## FTN_0071, LPS fatty acid acyltransferase in Francisella tularensis [A0Q417]

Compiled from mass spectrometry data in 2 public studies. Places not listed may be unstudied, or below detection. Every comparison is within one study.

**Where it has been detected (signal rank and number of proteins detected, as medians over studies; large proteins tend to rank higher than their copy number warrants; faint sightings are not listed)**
cultured cells; #460 of 1300 (1 study)

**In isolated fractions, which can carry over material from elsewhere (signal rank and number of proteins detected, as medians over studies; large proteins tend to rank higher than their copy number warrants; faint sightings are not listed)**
cultured cells, membranes; #160 of 1100 (1 study)

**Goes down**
membrane-enriched fraction of Francisella tularensis subsp. novicida U112 cultures | lpxD1 null mutant vs wild type, both at 18 °C | 2.1x (n=3)
membrane-enriched fraction of Francisella tularensis subsp. novicida U112 cultures | lpxD1 null mutant vs wild type, both at 21 °C | 2.1x (n=3)
membrane-enriched fraction of Francisella tularensis subsp. novicida U112 cultures | lpxL null mutant vs wild type, both at 21 °C | 5.4x (n=3)